Anionic metabolites detected in ammonia-preserved Hevea brasiliensis latex collected in May

Rubber-tree (Hevea brasiliensis) latex collected in May 2022 from several trees was pooled and stabilised with ammonia. A methanol extract cleared of protein was analysed by capillary electrophoresis–time-of-flight mass spectrometry in negative mode, which captures organic acids, sugar phosphates and other anions. These non-rubber constituents of latex are of interest because they may affect how natural rubber vulcanises and ages.

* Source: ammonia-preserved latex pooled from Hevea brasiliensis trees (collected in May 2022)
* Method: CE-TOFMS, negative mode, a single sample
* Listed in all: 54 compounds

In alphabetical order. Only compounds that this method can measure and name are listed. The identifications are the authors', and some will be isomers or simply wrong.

* 2-Hydroxy-4-methylvaleric acid or 2-Hydroxy-3-methylvaleric acid
* 2-Hydroxyglutaric acid
* 2-Oxoglutaric acid
* 3-Hydroxy-3-methylglutaric acid
* 3-Hydroxyisovaleric acid
* 3-Hydroxypropionic acid
* 3-Nitropropionic acid
* 3-Phenylpropionic acid
* 3-Ureidoisobutyric acid
* 5-Oxoproline
* Allantoic acid
* Ascorbic acid 2-glucoside
* Butyric acid or Isobutyric acid
* cis-Aconitic acid
* Citric acid
* FA 13:0
* FA 17:0
* Fumaric acid
* Glucaric acid
* Gluconic acid
* Glucosamine 6-phosphate
* Glucose 1-phosphate
* Glucose 6-phosphate
* Glutaric acid or Methylsuccinic acid
* Glyceric acid
* Glycerol 2-phosphate
* Glycerol 3-phosphate
* Isethionic acid
* Isocitric acid
* Lactic acid
* Lauric acid
* Malic acid
* meso-Tartaric acid
* Mucic acid
* myo-Inositol 2-phosphate
* myo-Inositol 3-phosphate or myo-Inositol 1-phosphate
* Myristoleic acid
* N-Acetyl-beta-alanine or N-Acetylalanine
* N-Acetylglucosamine 1-phosphate
* N-Acetylglutamic acid
* Oxamic acid
* Pantothenic acid
* Phosphoethanolamine
* Pyrrole-2-carboxylic acid
* Pyruvic acid
* Quinic acid
* Ribulose 5-phosphate
* S-Sulfocysteine
* Salicylic acid
* Shikimic acid
* Succinic acid
* Tartaric acid
* Threonic acid
* Xylulose 5-phosphate or Ribose 1-phosphate

Central carbon metabolism is well represented: tricarboxylic acid cycle intermediates (citrate, isocitrate, cis-aconitate, 2-oxoglutarate, succinate, fumarate, malate), pyruvate and lactate, and hexose and pentose phosphates. The shikimate pathway intermediate shikimic acid, the related quinic acid and the plant defence signal salicylic acid are also detected. 3-Hydroxy-3-methylglutaric acid is related to HMG-CoA, the precursor of the mevalonate pathway that supplies isoprene units for rubber synthesis.